Transgelin (tagln), Danio rerio

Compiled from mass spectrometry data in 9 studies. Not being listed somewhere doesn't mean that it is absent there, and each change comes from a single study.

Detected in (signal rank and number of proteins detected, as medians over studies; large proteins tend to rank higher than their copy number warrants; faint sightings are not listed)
- PAC2 cells: no. 48 of 6400 (1 study)
- testis: no. 40 of 1100 (1 study)
- embryo: no. 540 of 7700 (1 study)
- gastrointestinal tract: no. 330 of 1700 (1 study)
- atrium: no. 1100 of 5300 (1 study)
- liver: no. 830 of 3000 (2 studies, 82 to 1600)
- ventricle: no. 1200 of 5000 (1 study)
- larval trunk: no. 1300 of 5700 (1 study)
- heart: no. 590 of 1200 (1 study)
- sperm: no. 2700 of 4700 (1 study)